**SUGCT – Succinyl-CoA:glutarate-CoA transferase, Oryctolagus cuniculus**

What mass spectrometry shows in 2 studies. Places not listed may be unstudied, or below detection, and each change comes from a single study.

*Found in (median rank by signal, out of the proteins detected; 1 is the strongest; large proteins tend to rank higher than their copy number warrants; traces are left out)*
  liver (Oryctolagus cuniculus with Rabbit haemorrhagic disease virus) — #660 of 1200 (1 study)
  liver — #650 of 1100 (1 study)
  heart left ventricle — #2200 of 4300 (1 study)